SNX2 (Sorting nexin-2) in Equus caballus [A0A9L0TEK7]

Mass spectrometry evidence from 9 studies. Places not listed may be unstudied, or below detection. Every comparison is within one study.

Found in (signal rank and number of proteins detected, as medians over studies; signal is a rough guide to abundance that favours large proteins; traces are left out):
  synovial fluid [rank 130 of 670 (1 study)]
  myofibroblasts [rank 450 of 3200 (1 study)]
  superficial digital flexor tendon [rank 640 of 4600 (1 study)]
  common digital extensor tendon [rank 600 of 3800 (1 study)]
  deep digital flexor tendon [rank 670 of 3900 (1 study)]
  uterine fluid [rank 230 of 360 (1 study)]
  endometrium [rank 680 of 2000 (1 study)]
  articular cartilage [rank 830 of 3000 (1 study)]
  right atrium [rank 1300 of 4800 (1 study)]
  right ventricle [rank 1300 of 4600 (1 study)]
  left ventricle [rank 1400 of 4500 (1 study)]
  left atrium [rank 1300 of 3100 (3 studies, 520 to 2100)]